# Daphnia magna APZ42_010943, UTP--glucose-1-phosphate uridylyltransferase

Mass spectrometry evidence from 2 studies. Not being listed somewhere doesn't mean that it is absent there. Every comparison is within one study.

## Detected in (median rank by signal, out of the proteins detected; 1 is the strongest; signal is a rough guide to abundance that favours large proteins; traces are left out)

• whole body; rank 540 of 4400 (1 study)
• whole organism; rank 690 of 2300 (1 study)
• gut; rank 1200 of 5000 (1 study)